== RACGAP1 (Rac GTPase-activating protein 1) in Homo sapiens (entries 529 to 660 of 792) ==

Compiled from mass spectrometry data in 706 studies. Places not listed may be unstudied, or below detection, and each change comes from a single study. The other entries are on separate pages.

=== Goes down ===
human CHLA-25 Ewing sarcoma cells with doxycycline-inducible EWSR1-ERG shRNA | doxycycline-induced EWSR1-ERG knockdown vs untreated | 2.3-fold (n=3)
differentiated epithelial cells of human colon organoids grown in vitro vs stem cells of human colon organoids grown in vitro | differentiated cells vs stem cells | 1.6-fold (n=3)
10-week cortical organoids differentiated from human induced pluripotent stem cells vs human induced pluripotent stem cells (UCLiOO017-A-1 line) | cortical organoids (IDMA medium) vs undifferentiated iPSCs | quantified only in iPSC (n=3)
cultured human cells | Toxoplasma gondii infection vs uninfected | 2-fold (n=6)
human neural stem cells differentiated in culture for 14 days vs human neural stem cells in culture | 14 days of differentiation (PBS) vs undifferentiated | 1.7-fold (n=3)
human DU145 prostate cancer cells | GC7 vs untreated | 1.8-fold (n=3)
FACS-sorted erythroid cells from in vitro differentiation of human CD34+ hematopoietic stem and progenitor cells | orthochromatic stage vs polychromatophilic stage | 2.7-fold (n=4)
human EW-1 Ewing sarcoma cells with doxycycline-inducible EWSR1-FLI1 shRNA | doxycycline-induced EWSR1-FLI1 knockdown vs untreated | 1.9-fold (n=3)
human EW-22 Ewing sarcoma cells with doxycycline-inducible EWSR1-FLI1 shRNA | doxycycline-induced EWSR1-FLI1 knockdown vs untreated | 1.6-fold (n=3)
human EW-3 Ewing sarcoma cells with doxycycline-inducible EWSR1-ERG shRNA | doxycycline-induced EWSR1-ERG knockdown vs untreated | 1.5-fold (n=3)
human EW-7 Ewing sarcoma cells with doxycycline-inducible EWSR1-FLI1 shRNA | doxycycline-induced EWSR1-FLI1 knockdown vs untreated | 1.5-fold (n=3)
human gingival fibroblasts cultured in vitro | HSV-1 infection 72 h vs 0 h | 1.6-fold (n=3)
patient-derived GNS166 glioma stem cells | 5 µM DDI199 (48 h) vs untreated | 5.3-fold (n=3)
patient-derived GNS166 glioma stem cells cultured as adherent neural stem cell cultures | 5 µM FRB44 vs untreated | 4.2-fold (n=4)
patient-derived GNS166 glioma stem cells cultured as adherent neural stem cell cultures | 5 µM FRB56 vs untreated | 5.2-fold (n=4)
human GSC456 glioblastoma stem cells | YRDC knockdown vs control knockdown, both in high threonine medium | 2-fold (n=4)
culture medium of human HaCaT keratinocytes | IL-1β vs vehicle control | 4.6-fold (n=5)
human HCC827 lung adenocarcinoma cells | gefitinib-resistant HCC827/GR vs parental HCC827 | 10-fold (n=3)
human HCCLM3 hepatocellular carcinoma cells | TGFB1 (10 ng/mL, 48 h) vs untreated | 1.6-fold (n=3)
human HCT116 colorectal cancer cells | miR-195-5p mimic vs negative control mimic | 2.3-fold (n=3)
human HCT116 colorectal cancer cells | miR-497-5p mimic vs negative control mimic | 2.5-fold (n=3)
human Flp-In T-REx HEK293 cells inducibly expressing V5-FLAG-tagged GCase or empty vector | E326K GCase overexpression vs empty vector | 1.4-fold (n=2)
human Flp-In T-REx HEK293 cells inducibly expressing V5-FLAG-tagged GCase or empty vector | L444P GCase overexpression vs empty vector | 1.3-fold (n=2)
mitochondria isolated from human HEK293 cells | GTPBP8 knockout vs wild type | 1.8-fold (n=3)
human HEK293 cells | BI03058451 (1 µM, 24 h) vs DMSO | 1.3-fold (n=3)
human HEK293 cells | cycloheximide (100 µg/ml, 24 h) vs DMSO | 1.3-fold (n=3)
human HEK293T cells | cysteine-free medium vs complete medium (24 h) | 1.5-fold (n=4)
human HepG2 hepatoma cells | acetaminophen plus interleukin-6 vs interleukin-6 alone | 1.6-fold (n=3)
human Hs578T breast cancer cells | CD44 siRNA knockdown vs control | 1.6-fold (n=3)
human HT-1080 fibrosarcoma cells | miR-940 overexpression vs control pre-miR transfection | 9-fold (n=4)
human HT-1080 fibrosarcoma cells | RSL3 vs vehicle (DMSO) | 1.6-fold (n=3)
human HT29 colorectal cancer cells | PHD2 and GSTP1 double knockout vs control | 2.2-fold (n=3)
human hTERT RPE-1 retinal pigment epithelial cells | ionizing radiation-induced senescence vs proliferating cells | 7.4-fold (n=4)
human Huh7 hepatoma cells | MERS-CoV infection (24 h) vs mock | 1.4-fold (n=3)
polysomes isolated from human Huh7 cells | poliovirus (4 h) vs mock | 2.3-fold (n=3)
human Huh7.5 hepatoma cells transduced with lentivirus | dengue virus 2 infection vs mock, in empty-vector control cells | 2.1-fold (n=5)
NP-40-insoluble fraction of human IMR90 lung fibroblasts | replicative senescent vs proliferative | 2.8-fold (n=4)
NP-40-insoluble fraction of human IMR90 lung fibroblasts | replicative senescent vs proliferative, both ATP-supplemented | 2.8-fold (n=4)
NP-40-soluble fraction of human IMR90 lung fibroblasts | replicative senescent vs proliferative | 1.7-fold (n=4)
total lysate of human IMR90 lung fibroblasts | replicative senescent vs proliferative | 2.5-fold (n=4)
proliferative early-passage human IMR90 lung fibroblasts | Inflachromene (5 days) vs untreated | quantified only in untreated (n=3)
proliferative early-passage human IMR90 lung fibroblasts | serum starvation (0.01% FBS, 1 day) vs complete medium | 7.1-fold (n=3)
proliferative early-passage human IMR90 lung fibroblasts | hydrogen peroxide (2 h, lysed 24 h later) vs untreated | 3.1-fold (n=3)
human IMR90 lung fibroblasts | replicative senescence vs proliferative cells | 1.8-fold (n=4)
induced hepatocytes differentiated from human iPSCs in culture vs human induced pluripotent stem cells | induced hepatocytes vs iPSCs, both control | quantified only in iPSC control (n=5)
human hiPSC-derived Ngn2-induced neurons vs human hiPSCs | Ngn2-induced neurons (18 days) vs hiPSCs | 5.7-fold (n=2)
H9 human embryonic stem cells differentiating into induced neurons by NGN2 induction | day 4 vs day 0 of neuronal differentiation | 2.1-fold (n=2)
H9 human embryonic stem cells differentiating into induced neurons by NGN2 induction | day 6 vs day 0 of neuronal differentiation | 1.7-fold (n=2)
H9 human embryonic stem cells differentiating into induced neurons by NGN2 induction | day 8 vs day 0 of neuronal differentiation | 2.2-fold (n=2)
H9 human embryonic stem cells differentiating into induced neurons by NGN2 induction | day 10 vs day 0 of neuronal differentiation | 2.3-fold (n=2)
H9 human embryonic stem cells differentiating into induced neurons by NGN2 induction | day 12 vs day 0 of neuronal differentiation | 2.3-fold (n=2)
human iPSC-derived cells carrying doxycycline-inducible NGN2, cultured feeder-free | day 7 of neuronal induction vs undifferentiated iPSCs | 29-fold (n=3)
human iPSC-derived cells carrying doxycycline-inducible NGN2, cultured feeder-free | day 14 of neuronal induction vs undifferentiated iPSCs | 3.4-fold (n=3)
human iPSC-derived cardiomyocytes | day 60 vs day 5 of maturation, wild type | quantified only in WT day 5 (n=3)
human iPSC-derived endothelial cells vs human induced pluripotent stem cells | iPSC-derived endothelial cells (day 21) vs undifferentiated iPSCs | 7.1-fold (n=3)
human induced pluripotent stem cells differentiated into keratinocytes in culture | day 17 of differentiation vs day 0 | 3.7-fold (n=5)
human KOLF2.1J iPSCs differentiated into neurons in culture | day 14 of neuronal differentiation vs undifferentiated iPSCs | 8.5-fold (n=5)
human KOLF2.1J iPSCs differentiated into neurons in culture | day 21 of neuronal differentiation vs undifferentiated iPSCs | 5.8-fold (n=5)
human KOLF2.1J iPSCs differentiated into neurons in culture | day 28 of neuronal differentiation vs undifferentiated iPSCs | quantified only in day 0 (n=5)
human NGN3-inducible iPSC-derived neurons (NGN3m line) differentiated in culture | day 5 vs day 0 of doxycycline-induced NGN3 differentiation | quantified only in Day 0 (n=3)
human NGN3-inducible iPSC-derived neurons (NGN3m line) differentiated in culture | day 5 vs day 3 of doxycycline-induced NGN3 differentiation | quantified only in Day 3 (n=3)
human Ff-I01 iPSCs differentiated into hepatocyte-like cells in 2D culture | day 13 of differentiation vs day 0 iPSCs | 1.4-fold (n=3)
human Ff-I01 iPSCs differentiated into hepatocyte-like cells in 2D culture | day 17 of differentiation vs day 0 iPSCs | 3.9-fold (n=2)
human Ff-I01 iPSCs differentiated into hepatocyte-like cells in 2D culture | day 21 of differentiation vs day 0 iPSCs | 2.7-fold (n=3)
human JeKo-1 mantle cell lymphoma cells with CRISPR activation | CTL019 CAR-T cells (3 days) vs no CAR-T cells, non-targeting control | 1.8-fold (n=3)
human K029A melanoma cells | chronic BRAF-inhibitor resistant vs parental, both DMSO-treated | 1.8-fold (n=3)
human K562 cells with SNORD127 gene inactivated | PMA vs untreated, in SNORD127-inactivated cells | 2.7-fold (n=3)
human K562 cells with SNORD98 gene inactivated | PMA vs untreated, in SNORD98-inactivated cells | 2.6-fold (n=4)
human K562 cells with SNORD91A gene inactivated | PMA vs untreated, in SNORD91A-inactivated cells | 2.6-fold (n=4)
NP-40-soluble proteins of human K562 cells | heat shock (1 h recovery) vs mock shock | 1.4-fold (n=3)
lysosomes isolated by Lyso-IP from human K562 CRISPRi cells (total lysosomal extract) | ATP6V1E1 knockdown vs non-targeting control | 1.7-fold (n=3)
primary human kidney proximal tubular epithelial cells (hTECs) expanded in culture | TGF-β for 48 h (samples labelled tgfb_2ug) vs untreated | 1.6-fold (n=3)
immortalized human KM155C25 skeletal muscle satellite cells | differentiation day 1 (24 h) vs proliferating myoblasts (day -1) | 1.7-fold (n=3)
immortalized human KM155C25 skeletal muscle satellite cells | differentiation day 2 (48 h) vs proliferating myoblasts (day -1) | 2.4-fold (n=3)
immortalized human KM155C25 skeletal muscle satellite cells | differentiation day 3 (72 h) vs proliferating myoblasts (day -1) | 2.8-fold (n=3)
immortalized human KM155C25 skeletal muscle satellite cells | differentiation day 4 (96 h) vs proliferating myoblasts (day -1) | 2.9-fold (n=3)
human LNCaP prostate cancer cells vs human RWPE-1 benign prostate epithelial cells | LNCaP prostate cancer cells vs benign RWPE-1 cells, both in MEM | 1.5-fold (n=3)
human LNCaP cells grown in charcoal-stripped serum medium | 10 nM R1881 vs ethanol vehicle | 4.1-fold (n=3)
human LNCaP cells | compound T (48 h) vs DMSO | 3.9-fold (n=3)
human LUHMES cells differentiated towards neurons in culture | day 15 of differentiation vs day 0, wild type | 3-fold (n=3)
human MCF-7 breast cancer cells | FGF2 (24 h) vs control | 2.1-fold (n=3)
human MCF-7 breast cancer cells | FGF4 (24 h) vs control | 2-fold (n=3)
human MCF7 breast cancer cells | STARD7 shRNA knockdown vs control shRNA | 3.8-fold (n=3)
human MDA-MB-231 breast cancer cells | palbociclib (7 days) vs DMSO, in serum-containing medium | 2.7-fold (n=2)
human MDA-MB-231 breast cancer cells | palbociclib (7 days) vs DMSO, serum-free medium for the last 24 h | 3.1-fold (n=3)
human MDA-MB-435 cells | CPYPP (10 µM, 24 h) vs untreated | 1.7-fold (n=2)
Mel-167 circulating melanoma tumor cell line with doxycycline-inducible CTTN shRNA | doxycycline-induced CTTN knockdown vs uninduced | 5.1-fold (n=3)
human mesenchymal stem cells during induced adipogenic differentiation | day 2 vs day 0 of adipogenic induction, no inhibitor | 5.8-fold (n=3)
human MHH-ES-1 Ewing sarcoma cells with doxycycline-inducible EWSR1-FLI1 shRNA | doxycycline-induced EWSR1-FLI1 knockdown vs untreated | 2.1-fold (n=3)
human MM.1S multiple myeloma cells | palbociclib (24 h) vs DMSO | 2.3-fold (n=2)
human MM.1S multiple myeloma cells | YKL-06-102 (24 h) vs DMSO | 2-fold (n=2)
human MOLM-14 acute myeloid leukemia cells | 100 nM crenolanib vs DMSO control | 1.9-fold (n=3)
human MOLM-14 acute myeloid leukemia cells | crenolanib plus HPI-1 combination vs DMSO control | 2.5-fold (n=3)
extracellular vesicles secreted by human MOLM-14 acute myeloid leukemia cells | 100 nM crenolanib vs DMSO control | 3.4-fold (n=3)
extracellular vesicles secreted by human MOLM-14 acute myeloid leukemia cells | 10 nM crenolanib plus 50 nM HPI-1 vs DMSO control | 2.4-fold (n=3)
human MV4-11 leukemia cells | PROTAC 43 (100 nM, 5 h) vs DMSO | 1.6-fold (n=4)
human MV4-11 leukemia cells | PROTAC 5a1 plus PROTAC 43 (100 nM each, 5 h) vs DMSO | 1.6-fold (n=4)
human MV4-11 leukemia cells | PROTAC 43 pretreatment vs DMSO pretreatment, both followed by a1dj (10 nM, 2 h) | 1.5-fold (n=4)
human NB1 neuroblastoma cells | ALKAL2 with lorlatinib vs ALKAL2 alone, 24 h | 1.4-fold (n=2)
human NCI-H1944 lung adenocarcinoma cells | IFN-γ (48 h) vs no IFN-γ, both with PTP4A1 siRNA | 1.4-fold (n=3)
human NCI-H1975 lung carcinoma cells | TGF-beta (24 h) vs unstimulated | quantified only in H1975 unstimulated (n=3)
human NCI-H510 small cell lung cancer cells with doxycycline-inducible ONECUT2 | ONECUT2 induction with doxycycline vs uninduced | 1.8-fold (n=4)
human NCI-H660 cells | compound T (48 h) vs DMSO | 1.5-fold (n=3)
human OMM2.5 uveal melanoma cells expressing Cas9 with a doxycycline-inducible CDS2 sgRNA | doxycycline-induced CDS2 knockout vs DMSO vehicle | 3.4-fold (n=3)
human OV231 ovarian cancer cells | wheldone (1 µM, 24 h) vs DMSO | 1.8-fold (n=3)
human PANC-1 pancreatic cancer cells | RMC-7977 (24 h) vs DMSO | 2.2-fold (n=3)
human PANC-1 pancreatic cancer cells | RMC-7977 (168 h) vs DMSO | 1.8-fold (n=3)
human pancreatic ductal adenocarcinoma cells | sotorasib (5 days) vs DMSO | 1.7-fold (n=3)
pancreatic cells differentiated in vitro from human embryonic stem cell line HUES8 | day 59 duct-like organoids vs day 13 pancreatic progenitors | 1.3-fold (n=3)
human PC3 cells | compound T (48 h) vs DMSO | 3-fold (n=3)
human PC-3 prostate cancer cells | β-boswellic acid (50 µM, 48 h) vs untreated | 3-fold (n=3)
human prostate cancer cell line clones edited with CRISPR-Cas9 | METTL1 knockout vs control | 3-fold (n=8)
orthotopic tumours from human VCaP prostate cancer cells grown in the prostate of male nude mice | castration-resistant VCaP-CR vs hormone-naive VCaP tumours | 2.1-fold (n=3)
human ReNcell neural stem cells differentiated into neurons | day 3 vs day 0 of neuronal induction, 2D culture | 11-fold (n=2)
human ReNcell neural stem cells differentiated into neurons | day 8 vs day 0 of neuronal induction, 2D culture | 9.7-fold (n=2)
human ReNcell neural stem cells differentiated into neurons | day 18 vs day 0 of neuronal induction, 2D culture | 3.6-fold (n=2)
human induced pluripotent stem cell-derived retinal pigment epithelium monolayers | 12 h after enzymatic dissociation vs undissociated monolayer | 1.8-fold (n=3)
human RKO colorectal cancer cells | miR-195-5p mimic vs negative control mimic | 1.7-fold (n=3)
human SH-SY5Y neuroblastoma cells | FT671 vs DMSO, undifferentiated | 1.7-fold (n=3)
human SH-SY5Y neuroblastoma cells | retinoic acid then retinoic acid plus TPA in 10% FBS for 6 days vs undifferentiated | 1.6-fold (n=3)
human SH-SY5Y neuroblastoma cells | differentiation for 10 days vs undifferentiated, wild type | 10-fold (n=3)
human SKBR3 cells | 10-fold excess cysteine vs complete medium (24 h) | 2.4-fold (n=3)
human SK-ES-1 Ewing sarcoma cells with doxycycline-inducible EWSR1-FLI1 shRNA | doxycycline-induced EWSR1-FLI1 knockdown vs untreated | 2.7-fold (n=3)
human SW1222 colorectal cancer cells | hypoxia vs normoxia, both at pH 6.4 | 1.6-fold (n=3)
human SW480 colorectal cancer cells | miR-497-5p mimic vs negative control mimic | 1.5-fold (n=3)
human SW620 colorectal adenocarcinoma cells vs human SW480 colorectal adenocarcinoma cells | SW620 vs SW480 cells | 1.4-fold (n=3)
intact dorsal forebrain-enriched telencephalic organoids grown from human H9 embryonic stem cells | day 90 vs day 60 | 1.7-fold (n=3)
human THP-1 cells | Semliki Forest virus infection vs mock | 1.7-fold (n=4)
human U2OS osteosarcoma cells | Nutlin-3a (24 h) vs DMSO, in parental cells | 3.2-fold (n=10)
human U2OS osteosarcoma cells | Nutlin-3a (24 h) vs DMSO, in RFX7 knock-out cells | 3.1-fold (n=10)
human UM-Chor1 chordoma cells expressing Cas9 | TBXT-inhibiting DARPin D4 vs control DARPin E3_5, both with non-targeting sgRNA | 2.9-fold (n=3)
human UM-Chor1 chordoma cells expressing Cas9 | TBXT-inhibiting DARPin D4 vs control DARPin E3_5, both with IGFBP3 knockout | 2.7-fold (n=3)